## Trypanosoma brucei Tb927.11.11570, Translation initiation factor eIF-2B subunit epsilon, putative [Tb927.11.11570:mRNA-p1]

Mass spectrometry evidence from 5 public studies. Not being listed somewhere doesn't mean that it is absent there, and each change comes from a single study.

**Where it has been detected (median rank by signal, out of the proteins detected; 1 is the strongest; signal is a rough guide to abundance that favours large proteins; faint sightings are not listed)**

  bloodstream form; #1200 of 3900 (1 study)
  cultured cells; #2100 of 3700 (3 studies, 1300 to 2600)

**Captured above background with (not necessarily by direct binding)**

  anti-GFP pull-downs from procyclic-form Trypanosoma brucei brucei cells; eYFP-MVP1 pull-down vs untagged parental control, Triton X-100 low salt: 3.4× (n=3)